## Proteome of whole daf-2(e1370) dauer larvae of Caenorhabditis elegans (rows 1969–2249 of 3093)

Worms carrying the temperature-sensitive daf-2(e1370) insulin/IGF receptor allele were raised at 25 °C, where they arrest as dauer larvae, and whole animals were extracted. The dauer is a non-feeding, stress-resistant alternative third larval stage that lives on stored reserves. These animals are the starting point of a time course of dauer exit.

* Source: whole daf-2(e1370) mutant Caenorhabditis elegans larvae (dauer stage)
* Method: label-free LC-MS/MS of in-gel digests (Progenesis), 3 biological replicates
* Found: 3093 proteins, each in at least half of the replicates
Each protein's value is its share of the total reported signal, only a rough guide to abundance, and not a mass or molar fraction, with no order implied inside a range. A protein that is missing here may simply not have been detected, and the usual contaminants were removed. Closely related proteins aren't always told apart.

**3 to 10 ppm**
Gene name	Name
2O16	2O16
aakb-2	AMP-Activated Kinase Beta subunit
ain-1	ALG-1 INteracting protein
aipl-1	AIP1 (Actin Interacting Protein 1) Like
alg-2	Protein argonaute
ant-1.2	Adenine Nucleotide Translocator
aos-1	SUMO-activating enzyme subunit aos-1
aps-2	AdaPtin, Small chain (Clathrin associated complex)
arf-6	ADP-Ribosylation Factor related
atg-7	AuTophaGy (Yeast Atg homolog)
B0272.4	Uncharacterized protein B0272.4
B0284.1	Protein containing ALS2cr12 (ALS2CR12) signature
B0507.2	BRO1 domain-containing protein BROX homolog
bas-1	Biogenic Amine Synthesis related
bbln-1	Bublin coiled-coil protein
bca-1	Beta carbonic anhydrase 1
bcmo-2	Beta-Carotene 15,15'-MonoOxygenase
best-14	Bestrophin homolog 14
bgal-1	Beta-galactosidase
C01B4.6	Aldose 1-epimerase
C02C2.6	TIP41-like protein
C04H5.1	Multifunctional methyltransferase subunit TRM112-like protein
C05C10.2	Uncharacterized protein
C05D11.5	Putative hydroxypyruvate isomerase
C05D9.9	TransThyretin-Related family domain
C06A12.3	GSKIP domain-containing protein
C08B6.8	Uncharacterized protein
C16C10.4	Probable histone deacetylase complex subunit SAP18
C26B9.5	Serine protease K12H4.7
C28G1.5	RING-type domain-containing protein
C29E4.12	Protein FMC1 homolog
C30G12.2	DeHydrogenases, Short chain
C33A12.3	UPF0462 protein C4orf33 homolog
C35A5.11	DUF281 domain-containing protein
C41A3.1	Fatty acid synthase
C47B2.9	RNA-binding S4 domain-containing protein
C52A10.2	Carboxylic ester hydrolase
C54F6.17	Hypotheticial protein
C56A3.5	Leucine-rich repeat-containing protein
ccr-4	CCR (Yeast CCR4/NOT complex component) homolog
cdr-3	CaDmium Responsive
ced-7	Uncharacterized protein
CELE_F10D11.6	BPI1 domain-containing protein
CELE_F10E7.6	Uncharacterized protein
CELE_F12E12.3	Uncharacterized protein
CELE_F13H8.11	Lipase_GDSL domain-containing protein
CELE_F19B6.1	Uridine kinase
CELE_F21C10.10	3-hydroxyacyl-CoA dehydrogenase NAD binding domain-containing protein
CELE_F21D5.1	Phosphoacetylglucosamine mutase
CELE_F22B8.7	MOSC domain-containing protein
CELE_F25B4.8	CENP-V/GFA domain-containing protein
CELE_F28B3.10	Chloride channel protein CLC-d
CELE_F28C6.8	Phosphatidylglycerophosphatase and protein-tyrosine phosphatase 1
CELE_F28E10.1	Muscle M-line assembly protein unc-89
CELE_F35D11.4	CYTH domain-containing protein
CELE_F40F4.7	N-terminal methionine N(alpha)-acetyltransferase NatE
CELE_F42A6.6	Hikeshi-like domain-containing protein
CELE_F52C12.6	non-specific serine/threonine protein kinase
CELE_F53F1.3	NADP-dependent oxidoreductase domain-containing protein
CELE_F56A11.5	MOSC domain-containing protein
CELE_F58B3.6	Interferon-related developmental regulator N-terminal domain-containing protein
CELE_F59A2.2	Uncharacterized protein
CELE_F59A6.10	TIL domain-containing protein
CELE_H19N07.3	MRG domain-containing protein
CELE_H24K24.4	tRNA (uracil(54)-C(5))-methyltransferase
CELE_H35B03.1	START domain-containing protein
CELE_K03B4.1	Seryl-tRNA synthetase
CELE_K09E3.7	BZIP domain-containing protein
CELE_K09G1.1	MARVEL domain-containing protein
CELE_K11B4.1	Ig-like domain-containing protein
CELE_LLC1.2	DUF19 domain-containing protein
CELE_M01F1.4	Transmembrane protein 245
CELE_M03F8.3	Pre-mRNA-splicing factor Syf1/CRNKL1-like C-terminal HAT-repeats domain-containing protein
CELE_M05D6.2	T-complex protein 11-like protein 1
CELE_R05H5.4	Tyrosine-protein kinase
CELE_R13D11.4	aralkylamine N-acetyltransferase
CELE_T01H8.2	Serine racemase
CELE_T02H6.1	WD_REPEATS_REGION domain-containing protein
CELE_T04A11.2	Phenazine biosynthesis-like domain-containing protein
CELE_T05H10.1	Ubiquitin carboxyl-terminal hydrolase
CELE_T09A5.15	Small integral membrane protein 26
CELE_T10B11.6	Transmembrane protein 53
CELE_T12A2.1	Uncharacterized protein
CELE_T13C2.6	EGF-like domain-containing protein
CELE_T16G1.7	CHK kinase-like domain-containing protein
CELE_T23B3.2	Plasma membrane proteolipid 3
CELE_T24C12.3	Carbohydrate kinase PfkB domain-containing protein
CELE_T27C4.1	Transmembrane protein
CELE_Y106G6H.14	Osteoclast-stimulating factor 1
CELE_Y106G6H.5	DAO domain-containing protein
CELE_Y18H1A.4	Histidine phosphatase family protein
CELE_Y37E11B.5	tRNA-dihydrouridine(47) synthase
CELE_Y37E3.11	ethanolamine-phosphate cytidylyltransferase
CELE_Y38E10A.22	Armadillo-type protein
CELE_Y41D4A.4	Transmembrane 9 superfamily member
CELE_Y41D4A.5	Protein-tyrosine-phosphatase
CELE_Y44E3A.4	SH3 domain-containing protein
CELE_Y53G8B.1	maleylacetoacetate isomerase
CELE_Y54E10A.6	B3/B4 tRNA-binding domain-containing protein
CELE_Y54H5A.2	Protein HGH1 homolog
CELE_Y71H2AM.2	Phosphatidylinositol-4,5-bisphosphate 4-phosphatase
CELE_Y72A10A.1	F-box/FBD/LRR-repeat protein
CELE_Y73C8B.3	AB hydrolase-1 domain-containing protein
CELE_Y73E7A.1	Coiled-coil domain-containing protein
CELE_Y95B8A.8	DZF domain-containing protein
CELE_ZK1321.4	PDZ domain-containing protein
CELE_ZK546.2	Uncharacterized protein
CELE_ZK829.1	DeHydrogenases, Short chain
cey-2	C. Elegans Y-box
chpf-1	Calcineurin-like EF-Hand Protein Family member
clik-2	Calponin-like protein clik-2
cmtr-1	Cap-specific mRNA (nucleoside-2'-O-)-methyltransferase 1
col-158	COLlagen
comt-4	Catechol-O-MethylTransferase family
cpf-2	Cleavage and Polyadenylation Factor
cpin-1	CyPIN (Guanine aminohydrolase) homolog
ctsa-1.2	Serine carboxypeptidase ctsa-1.2
cul-3	Cullin-3
cyp-13B1	Putative cytochrome P450 cyp-13B1
dgk-1	Diacylglycerol kinase
dhod-1	Dihydroorotate dehydrogenase (quinone), mitochondrial
dhs-18	DeHydrogenases, Short chain
dnj-16	DNaJ domain (Prokaryotic heat shock protein)
drr-1	Dietary Restriction Response (WT but not eat-2 lifespan increased)
eea-1	EEA1
ekl-6	RTP1_C1 domain-containing protein
elpc-2	ELongator complex Protein Component
erp-1	Endophilin-Related Protein
exc-4	Chloride intracellular channel exc-4
F07F6.4	Uncharacterized protein F07F6.4
F10G2.1	UPF0376 protein F10G2.1
F42H10.6	Putative esterase F42H10.6
F44E2.8	Uncharacterized protein F44E2.8
F49C12.11	Translation machinery-associated protein 7 homolog
F54C8.7	Uncharacterized protein F54C8.7
far-8	Fatty Acid/Retinol binding protein
fars-2	Mitochondrial phenylalanyl-tRNA synthetase
fbxl-3	Putative RNA-binding protein EEED8.10
fkb-7	FK506-Binding protein family
fmo-3	Dimethylaniline monooxygenase
fntb-1	FarNesylTransferase, Beta subunit
glf-1	GaLactoFuranose synthesis (UGM, UDP-galactopyranose mutase)
glh-4	ATP-dependent RNA helicase glh-4
gly-5	Polypeptide N-acetylgalactosaminyltransferase 5
gsa-1	G protein, Subunit Alpha
gst-34	Glutathione S-Transferase
gst-43	Glutathione S-Transferase
gsto-1	Glutathione transferase omega-1
hacd-1	Hydroxy-Acyl-CoA Dehydrogenase
ham-3	SWI/SNF chromatin-remodeling accessory subunit 1
him-1	Structural maintenance of chromosomes protein 1
hmp-1	HuMPback (Dorsal lumps)
ifa-1	Intermediate filament protein ifa-1
ifc-2	Intermediate Filament, C
knl-1	Outer kinetochore KNL1 complex subunit knl-1
let-363	Target of rapamycin homolog
let-611	DNA-directed RNA polymerase III subunit RPC3
lfi-1	Lin-5 (Five) Interacting protein
lgc-34	Ligand-Gated ion Channel
lgg-2	Protein lgg-2
lig-1	DNA ligase 1
lis-1	Lissencephaly-1 homolog
lntl-1	LIN-24 (Twenty-four) Like
lpd-8	LiPid Depleted
lpin-1	LiPIN (Mammalian lipodystrophy associated) homolog
lsm-3	LSM Sm-like protein
mak-2	MAP kinase-activated protein kinase mak-2
maph-1.2	Microtubule-Associated Protein Homolog
mcm-4	DNA replication licensing factor mcm-4
mct-4	MonoCarboxylate Transporter family
mdt-9	Guanine nucleotide exchange factor MSS4
memo-1	Protein memo-1 homolog
mlcd-1	MaLonyl CoA Decarboxylase
mlt-3	SAM domain-containing protein
mob-4	MOB-like protein phocein
moc-1	MOlybdenum Cofactor biosynthesis
mon-2	Monensin-resistant homolog 2
mpdu-1	Mannose-P-dolichol utilization defect 1 protein homolog
mrpl-12	Mitochondrial Ribosomal Protein, Large
mrpl-15	Mitochondrial Ribosomal Protein, Large
mrps-10	Small ribosomal subunit protein uS10m
mrps-11	Mitochondrial Ribosomal Protein, Small
mrps-15	Small ribosomal subunit protein uS15m
mrps-23	Small ribosomal subunit protein mS23
mrps-31	Small ribosomal subunit protein mS31
mrps-9	Small ribosomal subunit protein uS9m
mtq-2	MethylTransferase modifying glutamine (Q)
natc-1	N-alpha-AcetylTransferase C complex subunit
natc-2	N-alpha-AcetylTransferase C complex subunit
ncx-1	Na/Ca eXchangers
ncx-2	Na/Ca eXchangers
nekl-3	Serine/threonine-protein kinase nekl-3
nep-2	Neprilysin-2
nex-3	Annexin
nhr-246	Nuclear Hormone Receptor family
nid-1	NIDogen (Basement membrane protein)
nit-1	NITrilase
nmy-2	Non-muscle MYosin
npp-11	Nuclear Pore complex Protein
nprt-1	Nicotinate phosphoribosyltransferase
nst-1	Guanine nucleotide-binding protein-like 3 homolog
nsun-1	26S rRNA (cytosine-C(5))-methyltransferase nsun-1
nxf-1	Nuclear eXport Factor
odr-4	Odorant response abnormal protein 4
pat-2	Integrin alpha pat-2
pcm-1	Protein-L-isoaspartate O-methyltransferase
pcp-3	Prolyl Carboxy Peptidase like
pcyt-1	Phosphocholine CYtidylylTransferase
perm-3	PERMeable eggshell
pezo-1	Piezo-type mechanosensitive ion channel component 1
pges-2	ProstaGlandin E Synthase homolog
pmk-1	Mitogen-activated protein kinase pmk-1
pmt-1	Phosphoethanolamine N-methyltransferase 1
pph-4.1	Serine/threonine-protein phosphatase 4 catalytic subunit 1
pqn-41	Polyglutamine-repeat protein pqn-41
pqn-83	Prion-like-(Q/N-rich)-domain-bearing protein
prmt-6	PRotein arginine MethylTransferase
ptp-2	Tyrosine-protein phosphatase non-receptor type ptp-2
ptr-23	PaTched Related family
pus-1	tRNA pseudouridine synthase
pycr-4	Putative pyrroline-5-carboxylate reductase 4
qns-1	Glutamine(Q)-dependent NAD(+) Synthase
R09H10.3	Probable 5-hydroxyisourate hydrolase R09H10.3
R151.8A	R151.8A protein
R166.3	Uncharacterized protein R166.3
rab-39	Ras-related protein rab-39
rab-6.1	Ras-related protein rab-6.1
ran-5	Associated with RAN (Nuclear import/export) function
repo-1	REversed POlarity in early embryos
rfl-1	NEDD8-activating enzyme E1 catalytic subunit
rfp-1	E3 ubiquitin-protein ligase bre-1
ric-8	Chaperone ric-8
rmo-1	Reactive oxygen species modulator 1
rnp-2	RNP (RRM RNA binding domain) containing
rnp-7	RNP (RRM RNA binding domain) containing
rpl-37.2	Large ribosomal subunit protein eL37
sago-1	Piwi-like protein
sbt-1	Seven B Two (Mammalian 7BT prohormone convertase chaperone) homolog
scav-3	SCAVenger receptor (CD36 family) related
scc-3	Cohesin subunit scc-3
scm-1	SCAMP (Synaptic vesicle protein) homolog
sec-15	Exocyst complex component 6
sec-22	Yeast SEC homolog
sec-8	Exocyst complex component 4
sek-1	Dual specificity mitogen-activated protein kinase kinase sek-1
sem-5	Sex muscle abnormal protein 5
sftb-6	Splicing factor 3B subunit 6-like protein
skr-5	SKp1 Related (Ubiquitin ligase complex component)
smc-3	Structural maintenance of chromosomes protein 3
smk-1	SMEK (Dictyostelium Suppressor of MEK null) homolog
spds-1	SPermiDine Synthase
spr-4	Suppressor of presenilin protein 4
spt-16	FACT complex subunit spt-16
sqrd-1	Sulfide Quinone oxidoReDuctase
strl-1	STeroidogenic acute Regulatory protein Like
sym-1	SYM-1 protein
symk-1	SYMpleKin cleavage and polyadenylation factor
T19H12.2	Acidic leucine-rich nuclear phosphoprotein 32-related protein 2
T23G5.2	CRAL-TRIO domain-containing protein T23G5.2
tag-151	Pre-rRNA-processing protein TSR1 homolog
tag-72	mRNA cap guanine-N(7) methyltransferase
tcer-1	TransCription Elongation Regulator homolog
tni-4	Troponin I 4
trpp-1	TRansport Protein Particle
tsp-11	Tetraspanin
tsp-8	Tetraspanin
ttr-49	TransThyretin-Related family domain
txdc-9	Thioredoxin domain-containing protein 9
ubc-12	NEDD8-conjugating enzyme ubc-12
ubh-3	Ubiquitin carboxyl-terminal hydrolase
ubxn-3	UBX domain-containing protein 3
ugt-41	UDP-GlucuronosylTransferase
utp-20	UTP small subunit (SSU) processome component homolog
vha-1	V-type proton ATPase 16 kDa proteolipid subunit c 1
vps-36	Related to yeast Vacuolar Protein Sorting factor
wdr-4	tRNA (guanine-N(7)-)-methyltransferase non-catalytic subunit
Y54E10A.11	E3 ubiquitin-protein ligase listerin
Y71F9B.2	Phosphatidate cytidylyltransferase, mitochondrial
Y92H12BL.1	Threonylcarbamoyladenosine tRNA methylthiotransferase
ZK512.4	Signal recognition particle 9 kDa protein
ZK632.9	Uncharacterized protein ZK632.9